# RL12 – Uncharacterized protein RL12, Human cytomegalovirus [Q6SWD0]

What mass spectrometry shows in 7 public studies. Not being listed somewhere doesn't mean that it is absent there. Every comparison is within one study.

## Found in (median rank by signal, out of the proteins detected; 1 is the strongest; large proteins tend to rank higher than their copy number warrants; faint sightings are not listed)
- HFFF2 cells (Homo sapiens with Human betaherpesvirus 5)	#680 of 6800 (1 study)
- fibroblasts (Homo sapiens with human cytomegalovirus)	#980 of 6600 (1 study)
- HFFF-TERT fibroblasts (Homo sapiens with Human betaherpesvirus 5)	#2400 of 7000 (2 studies, 1700 to 3200)
- HFFF-TERT fibroblasts (Homo sapiens with human cytomegalovirus)	#4100 of 7300 (1 study)

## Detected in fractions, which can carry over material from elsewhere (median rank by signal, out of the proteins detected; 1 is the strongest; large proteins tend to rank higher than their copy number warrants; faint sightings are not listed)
- HF-TERT fibroblasts, cell surface (Homo sapiens with human cytomegalovirus)	#140 of 1700 (1 study)
- virions (Human betaherpesvirus 5 with Homo sapiens)	#170 of 1800 (1 study)

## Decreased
- HCMV lacking UL148 and UL148D vs wild-type HCMV — cell surface of human HF-TERT fibroblasts infected with HCMV for 72 h — 1.7x (n=2)